IQ motif containing GTPase activating protein 2 (IQGAP2) in Felis catus

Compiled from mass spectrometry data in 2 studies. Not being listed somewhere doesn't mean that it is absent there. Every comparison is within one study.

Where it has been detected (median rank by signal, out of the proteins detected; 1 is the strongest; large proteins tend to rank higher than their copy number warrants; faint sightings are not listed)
renal cortex | no. 1000 of 2600 (1 study)
oocytes | no. 1600 of 3200 (1 study)
renal medulla | no. 1500 of 2400 (1 study)